Title: Homo sapiens CANX (Calnexin) (entries 1 to 286 of 1432)

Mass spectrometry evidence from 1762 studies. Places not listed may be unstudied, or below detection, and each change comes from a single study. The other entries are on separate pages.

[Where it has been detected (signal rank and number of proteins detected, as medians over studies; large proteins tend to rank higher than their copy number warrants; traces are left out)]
RC-K8 cells: #7 of 7800 (1 study)
differentiated neural progenitor cells: #11 of 5900 (1 study)
MKN45 cells: #10 of 2400 (1 study)
NCI-H929 cells: #19 of 8500 (1 study)
iPSC-derived retinal pigment epithelium: #18 of 7600 (1 study)
JJN-3 cells: #22 of 8400 (1 study)
NCI-H660 cells: #25 of 9500 (1 study)
Huh7 cells (Homo sapiens with SARS coronavirus): #22 of 6500 (1 study)
gingival epithelial cells: #10 of 1100 (1 study)
Huh7 cells (Homo sapiens with MERS coronavirus): #25 of 6900 (1 study)
proximal tubular epithelial cells: #26 of 6400 (1 study)
MNT-1 cells: #26 of 5800 (2 studies, 4 to 49)
PLB-985 cells: #27 of 5900 (1 study)
hTERT-BJ-5ta fibroblasts: #17 of 2300 (1 study)
SW1463 cells: #34 of 8600 (1 study)
iPSC-derived astrocytes (Homo sapiens with JC polyomavirus): #32 of 7600 (1 study)
KM12L4a cells: #28 of 5600 (1 study)
iPSC-derived neural cells: #35 of 8300 (1 study)
Calu-3 cells: #34 of 7400 (2 studies, 28 to 40)
stem cell-derived cerebral organoids: #30 of 5600 (1 study)
Hs 578T cells: #31 of 5800 (1 study)
ME-1 cells: #31 of 5800 (1 study)
valve interstitial cells: #36 of 7600 (1 study)
WM239A cells: #36 of 7200 (1 study)
telencephalic organoids: #33 of 5900 (1 study)
KYSE-270 cells: #40 of 8300 (1 study)
glioma stem cells: #38 of 7000 (3 studies, 34 to 310)
TT cells: #42 of 8100 (1 study)
astrocytes (Homo sapiens with Human immunodeficiency virus 1 with Severe acute respiratory syndrome coronavirus 2): #36 of 5600 (1 study)
OMM2.3 cells: #28 of 3300 (1 study)
Huh7 cells (Homo sapiens with Severe acute respiratory syndrome coronavirus 2): #38 of 5900 (2 studies, 34 to 43)
HLE-B3 cells: #35 of 4600 (1 study)
astrocytes (Homo sapiens with Severe acute respiratory syndrome coronavirus 2): #39 of 5600 (1 study)
cultured cancer cells: #48 of 8300 (1 study)
OCI-Ly1 cells: #47 of 7900 (1 study)
HFFF2 cells (Homo sapiens with Human betaherpesvirus 5): #44 of 6800 (1 study)
retinal pigment epithelium: #47 of 7100 (1 study)
GAMG cells: #47 of 7000 (2 studies, 28 to 66)
Calu-3 cells (Homo sapiens with Severe acute respiratory syndrome coronavirus 2): #48 of 7400 (4 studies, 38 to 64)
SU.86.86 cells: #51 of 7900 (1 study)
patient-derived tumoroids: #47 of 6600 (1 study)
OMM2.5 cells: #34 of 3400 (1 study)
gastric cancer cell lines: #51 of 7500 (1 study)
iPSC-derived midbrain progenitor cells: #49 of 6700 (1 study)
bone marrow plasma cells: #44 of 4900 (2 studies, 34 to 54)
SaOS-2 cells: #53 of 7000 (1 study)
ML-2 cells: #49 of 5800 (1 study)
pancreatic stroma: #29 of 2000 (1 study)
iPSC-derived astrocytes: #54 of 6800 (4 studies, 20 to 98)
SIG-M5 cells: #50 of 5800 (1 study)
DKFZ-BT66 cells: #50 of 5700 (1 study)
C3A cells: #39 of 3400 (1 study)
KG-1 cells: #52 of 6000 (1 study)
3D bone model: #39 of 3300 (1 study)
N/TERT-1 keratinocytes: #56 of 6900 (1 study)
MRC-5 cells (Homo sapiens with Simian adenovirus Y25 with Severe acute respiratory syndrome coronavirus 2): #52 of 5900 (1 study)
lung microvascular endothelial cells: #46 of 4600 (1 study)
liver spheroids: #42 of 3700 (2 studies, 40 to 43)
glioblastoma stem cells: #37 of 2900 (2 studies, 20 to 54)
acute myeloid leukemia cells: #46 of 4300 (1 study)
bladder cancer cell lines: #49 of 4900 (1 study)
NUGC-4 cells: #34 of 2300 (1 study)
UT-7 cells: #54 of 5900 (1 study)
diffuse intrinsic pontine glioma cells: #36 of 2600 (1 study)
pericytes (Homo sapiens with Severe acute respiratory syndrome coronavirus 2): #57 of 6500 (1 study)
LGG275 astrocytoma cells: #52 of 5300 (1 study)
SF188 cells: #38 of 2800 (1 study)
CuFi-5 cells: #44 of 3700 (1 study)
H1975 cells: #41 of 3000 (1 study)
Mono-Mac-6 cells: #58 of 6000 (1 study)
THP-1 macrophages (Homo sapiens with Vaccinia virus): #64 of 7200 (1 study)
SW1990 cells: #64 of 7000 (1 study)
LM3 cells: #56 of 5300 (1 study)
hepatic stellate cells: #62 of 6400 (1 study)
RPMI-8226 cells: #54 of 4900 (3 studies, 33 to 55)
H1944 cells: #40 of 2700 (1 study)
HMy2.C1R cells: #70 of 7700 (1 study)
SKM-1 cells: #65 of 6000 (1 study)
MM6 cells: #65 of 5900 (1 study)
ACH-3P cells: #43 of 2600 (1 study)
OVSAHO cells: #60 of 5000 (1 study)
PL-21 cells: #66 of 5700 (1 study)
RERF-LC-KJ cells: #50 of 3300 (1 study)
metastatic pancreatic ductal adenocarcinoma tumor: #74 of 7000 (1 study)
endothelial colony forming cells: #81 of 8300 (1 study)
liver sinusoidal endothelial cells: #74 of 6800 (1 study)
THP-1 cells (Homo sapiens with Semliki Forest virus): #63 of 4900 (1 study)
A549 cells (Homo sapiens with Simian adenovirus Y25 with Severe acute respiratory syndrome coronavirus 2): #72 of 6400 (1 study)
prostate tumor orthograft (Homo sapiens with Mus musculus): #49 of 3000 (1 study)
fibroblasts (Homo sapiens with Human betaherpesvirus 5): #76 of 6900 (1 study)
pericytes (Homo sapiens with Human immunodeficiency virus 1 with Severe acute respiratory syndrome coronavirus 2): #74 of 6500 (1 study)
cortical organoids: #64 of 4800 (5 studies, 43 to 96)
451Lu cells: #58 of 4000 (1 study)
NCI-H1568 cells: #78 of 7200 (1 study)
CD4+ CAR-T cells: #66 of 5100 (1 study)
iPSC-derived cardiac cells: #77 of 6800 (1 study)
KG-1a cells: #72 of 6000 (1 study)
MFM223 and MDA-MB-231 cells: #78 of 6900 (1 study)
pancreatic cancer cell lines: #56 of 3500 (1 study)
fibroblasts (Homo sapiens with human cytomegalovirus): #77 of 6600 (1 study)
dermal lymphatic endothelial cells: #65 of 4600 (1 study)
SK-MEL-28 cells: #80 of 7000 (2 studies, 72 to 89)
placenta barrier model: #82 of 7000 (1 study)
VCaP cells: #78 of 6300 (2 studies, 56 to 99)
SK-MEL-239 cells: #67 of 4700 (1 study)
SCaBER cells: #72 of 5400 (1 study)
RH36 cells: #64 of 4300 (1 study)
low-density neutrophils: #56 of 3200 (1 study)
HK-2 cells (Homo sapiens with Severe acute respiratory syndrome coronavirus 2): #66 of 4300 (1 study)
HFFF2 cells: #82 of 6700 (1 study)
1411H cells: #46 of 2100 (1 study)
hESC-derived organoids: #86 of 7200 (1 study)
OCI-AML3 cells: #67 of 4300 (3 studies, 59 to 220)
MDA-MB-468 cells: #77 of 5600 (5 studies, 53 to 270)
MM.1S cells: #78 of 5600 (8 studies, middle half 56 to 240)
ERα-CALUX cells: #71 of 4700 (1 study)
LS180 cells: #110 of 11000 (1 study)
aortic endothelial cells: #82 of 6100 (2 studies, 43 to 120)
BeWo b30 cells: #66 of 4000 (1 study)
kidney tubular epithelial cells: #100 of 9200 (1 study)
fibroblasts (Homo sapiens with Murine respirovirus): #91 of 7300 (1 study)
pancreatic islets: #73 of 4700 (3 studies, 64 to 130)
SD-1 cells: #81 of 5700 (1 study)
A549-ACE2 cells (Homo sapiens with Severe acute respiratory syndrome-related coronavirus): #81 of 5700 (1 study)
blood outgrowth endothelial cells: #98 of 8300 (1 study)
HSMM-C3 cells: #69 of 4100 (1 study)
GP2d cells: #85 of 6200 (1 study)
enteroids: #86 of 6300 (1 study)
cardiac endothelial cells: #100 of 8400 (1 study)
MCF7 and T47D cells: #94 of 7400 (1 study)
ABC-1 cells: #63 of 3300 (1 study)
HFFF-TERT fibroblasts (Homo sapiens with Human betaherpesvirus 5): #92 of 7000 (2 studies, 69 to 120)
PSN1 cells: #100 of 8900 (1 study)
OCI-AML2 cells: #80 of 5200 (2 studies)
iPSC-derived myoblasts: #84 of 5700 (1 study)
iPSC-derived cortical neurons: #82 of 5500 (2 studies, 62 to 100)
AC16 cells (Homo sapiens with Severe acute respiratory syndrome coronavirus 2): #74 of 4400 (1 study)
A549-ACE2 cells: #85 of 5700 (3 studies, 84 to 110)
exocrine pancreas parenchyma: #56 of 2500 (1 study)
PNT1A cells: #83 of 5300 (1 study)
renal proximal tubular epithelial cells: #99 of 7500 (1 study)
TEX cells: #94 of 6800 (1 study)
C-28/I2 cells: #71 of 3800 (1 study)
pancreatic β-like cell spheroids: #56 of 2400 (1 study)
MO3.13 cells: #50 of 1800 (4 studies, 27 to 270)
HepAD38 cells: #77 of 4400 (1 study)
A549-ACE2 cells (Homo sapiens with Severe acute respiratory syndrome coronavirus 2): #88 of 5700 (3 studies, 85 to 110)
HFE145 cells: #57 of 2400 (1 study)
CD34+ bone marrow cells: #75 of 4100 (1 study)
BT-549 cells: #90 of 5900 (4 studies, 42 to 1600)
1321N1 cells: #120 of 11000 (1 study)
UPMD2 cells: #66 of 3200 (1 study)
H4 cells: #84 of 5100 (1 study)
SK-N-SH cells (Homo sapiens with Severe acute respiratory syndrome coronavirus 2): #80 of 4600 (1 study)
liver metastasis: #99 of 7000 (1 study)
peripheral blood AML blasts: #88 of 5500 (1 study)
OECM-1 cells: #97 of 6700 (1 study)
MRC-5 cells: #71 of 3500 (3 studies, 52 to 530)
mammary xenograft tumor (Homo sapiens with Mus musculus): #110 of 8100 (1 study)
cholangiocytes: #100 of 7500 (1 study)
RS4;11 cells: #92 of 5800 (1 study)
HFF-1 cells (Homo sapiens with Human betaherpesvirus 5): #86 of 5100 (1 study)
HepG2 cells: #92 of 5700 (22 studies, middle half 54 to 120)
OKF6/TERT1 cells: #78 of 4100 (1 study)
liver endothelial cells: #110 of 8400 (1 study)
Huh7 cells: #99 of 6500 (14 studies, middle half 48 to 140)
UPMM3 cells: #70 of 3200 (1 study)
A549-hACE2 cells (Homo sapiens with Severe acute respiratory syndrome coronavirus 2): #100 of 6700 (1 study)
placental villi (Homo sapiens with Zika virus): #70 of 3200 (1 study)
Caco-2 cells: #83 of 4500 (7 studies, 51 to 870)
BT12 cells: #60 of 2400 (1 study)
chorionic villi: #42 of 1100 (2 studies, 40 to 44)
renal proximal tubular epithelial cells (Homo sapiens with BK polyomavirus): #110 of 7500 (1 study)
H226 cells: #70 of 3100 (1 study)
urothelial cells: #110 of 7500 (1 study)
JSQ-3 cells: #72 of 3300 (1 study)
midbrain organoids: #84 of 4400 (2 studies, 68 to 99)
craniopharyngioma: #77 of 3600 (1 study)
AMO-1 cells: #80 of 3900 (2 studies, 40 to 120)
Flp-In T-REx 293 cells: #120 of 8300 (1 study)
T2 cells: #88 of 4700 (1 study)
THP-1 cells (Homo sapiens with Mycobacterium marinum): #71 of 3100 (1 study)
pluripotent stem cell-derived neurons: #82 of 4100 (1 study)
DAOY cells: #100 of 5900 (2 studies, 88 to 110)
A549-hACE2 cells: #110 of 6700 (1 study)
naive pluripotent stem cells: #85 of 4300 (1 study)
stem cell-derived islets: #89 of 4700 (1 study)
placental villi: #74 of 3200 (1 study)
induced hepatocytes: #100 of 5900 (1 study)
Huh-7 Lunet cells: #68 of 2700 (1 study)
OVCAR-8 cells: #100 of 6000 (3 studies, 63 to 190)
HEK293 Flp-In cells: #120 of 8400 (1 study)
peripheral blood leukemia cells: #99 of 5600 (3 studies, 92 to 110)
cultured adipocytes: #100 of 6000 (1 study)
urothelial cells (Homo sapiens with BK polyomavirus): #120 of 7500 (1 study)
KM12 cells: #98 of 5500 (2 studies, 53 to 140)
DKFZ-BT40 cells: #100 of 5600 (1 study)
Ewing sarcoma xenograft tumors (Homo sapiens with Mus musculus): #100 of 5600 (1 study)
CaOV3 cells: #96 of 5000 (1 study)
NB1 cells: #120 of 8300 (2 studies, 100 to 140)
HGEK-16 gingival keratinocytes (Homo sapiens with Aggregatibacter aphrophilus): #78 of 3300 (1 study)
pancreatic tumor: #120 of 8200 (2 studies, 100 to 140)
A1847 cells: #90 of 4400 (1 study)
EOL-1 cells: #100 of 5900 (1 study)
exocrine pancreas: #100 of 5800 (2 studies, 51 to 160)
kidney endothelial cells: #130 of 8500 (1 study)
bone marrow: #85 of 3800 (2 studies, 71 to 99)
SK-BR-3 cells: #100 of 5600 (3 studies, 98 to 370)
HEK293T cells (Homo sapiens with Severe acute respiratory syndrome coronavirus 2): #100 of 5200 (1 study)
Caco-2 cells (Homo sapiens with Severe acute respiratory syndrome coronavirus 2): #98 of 5100 (4 studies, 64 to 140)
SQ20B cells: #79 of 3200 (1 study)
low-grade serous ovarian carcinoma cell lines: #100 of 5500 (1 study)
EBC-1 cells: #98 of 5000 (2 studies, 35 to 160)
iPSC-derived neural stem cells (Homo sapiens with Zika virus): #54 of 1500 (1 study)
HCT-15 cells: #110 of 5900 (2 studies, 81 to 130)
bone marrow stromal cells: #74 of 2800 (2 studies, 58 to 91)
pluripotent stem cells: #110 of 5600 (1 study)
ReN-derived astrocytes: #68 of 2300 (1 study)
OV231 cells: #120 of 7200 (1 study)
iPSC-derived neuronal cells: #120 of 7600 (1 study)
iPSC-derived cardioids: #96 of 4600 (1 study)
MCF7 cells: #91 of 4000 (37 studies, middle half 57 to 150)
KMS-34 cells: #98 of 4700 (1 study)
92-1 cells: #78 of 2900 (1 study)
THP-1 cells: #96 of 4400 (20 studies, middle half 65 to 150)
intestinal epithelial cell monolayers: #110 of 5500 (1 study)
BT40 cells: #99 of 4600 (1 study)
patient-derived glioblastoma cells: #93 of 4100 (1 study)
GSC456 glioblastoma stem cells: #120 of 7000 (1 study)
H1688 cells: #68 of 2200 (1 study)
granulosa cells: #92 of 4000 (4 studies, 54 to 130)
lung endothelial cells: #140 of 8500 (1 study)
brain endothelial cells: #140 of 8500 (1 study)
U251 cells: #110 of 5400 (3 studies, 63 to 280)
HFFF-TERT fibroblasts (Homo sapiens with human cytomegalovirus): #110 of 5800 (1 study)
293T cells (Homo sapiens with Severe acute respiratory syndrome coronavirus 2): #130 of 7600 (1 study)
SK-MEL-2 cells: #120 of 6600 (1 study)
NB4 cells: #100 of 4900 (2 studies, 94 to 110)
RD cells: #130 of 7700 (2 studies, 66 to 200)
mature monocyte-derived dendritic cells (Homo sapiens with human herpesvirus 2): #92 of 3800 (1 study)
AML blasts: #110 of 5800 (2 studies, 90 to 140)
A673 cells: #110 of 5900 (2 studies, 86 to 140)
hCMEC/D3 cells: #110 of 5500 (2 studies, 28 to 190)
PC-3 cells: #110 of 5200 (11 studies, middle half 82 to 190)
neural progenitor cells: #110 of 5700 (5 studies, 48 to 940)
A549 cells (Homo sapiens with Influenza A virus): #130 of 7100 (4 studies, 100 to 140)
pancreatic stellate cells: #98 of 4200 (1 study)
HPNE cells: #110 of 4900 (1 study)
vertebra: #110 of 5700 (1 study)
fibroblasts: #110 of 5700 (6 studies, 41 to 150)
pericytes: #120 of 6500 (1 study)
THP-1 macrophages: #110 of 4800 (10 studies, middle half 81 to 140)
adipose tissue mast cells: #83 of 3000 (1 study)
urothelial tumor cells: #93 of 3700 (1 study)
mature monocyte-derived dendritic cells: #94 of 3800 (1 study)
HGEK-16 gingival keratinocytes: #85 of 3100 (1 study)
UPMM2 cells: #84 of 3000 (1 study)
urothelial tumoroids: #95 of 3800 (1 study)
H441 cells: #140 of 7600 (3 studies, 52 to 190)
WI-38 cells: #78 of 2500 (1 study)
skin mast cells: #84 of 2900 (1 study)
brown adipocytes: #86 of 3100 (1 study)
decidua: #68 of 1900 (1 study)
mature monocyte-derived dendritic cells (Homo sapiens with human herpesvirus 1): #96 of 3800 (1 study)
retina: #100 of 4100 (2 studies, 99 to 100)
kidney organoids: #99 of 3800 (2 studies, 98 to 100)
HGEK-16 gingival keratinocytes (Homo sapiens with Aggregatibacter actinomycetemcomitans): #92 of 3300 (1 study)
K029A cells: #130 of 6600 (1 study)
meibomian gland carcinoma cells: #98 of 3800 (1 study)
HBEC3-KT cells: #110 of 4600 (1 study)
pancreatic cancer cells: #130 of 6300 (3 studies, 51 to 330)
A549 cells: #130 of 6200 (33 studies, middle half 92 to 160)
SK-HEP-1 cells: #97 of 3600 (1 study)
podocytes: #83 of 2700 (2 studies, 70 to 96)
BPH1 cells: #64 of 1600 (1 study)
T-REx-293 cells: #140 of 7100 (2 studies, 120 to 150)
SGBS preadipocytes: #83 of 2600 (1 study)
HGEK-16 gingival keratinocytes (Homo sapiens with Aggregatibacter aphrophilus with Aggregatibacter actinomycetemcomitans): #94 of 3300 (1 study)
glioblastoma: #96 of 3400 (8 studies, middle half 80 to 120)
monocyte-derived mature dendritic cells: #100 of 3900 (1 study)
testis: #100 of 3900 (2 studies, 31 to 170)
skin-derived mast cells: #100 of 4100 (1 study)
cytotrophoblast progenitor cells: #89 of 2900 (1 study)
Tig120 fibroblasts: #97 of 3500 (1 study)
bronchial epithelial cells (Homo sapiens with Severe acute respiratory syndrome-related coronavirus): #120 of 5400 (1 study)
293T cells: #120 of 5400 (2 studies)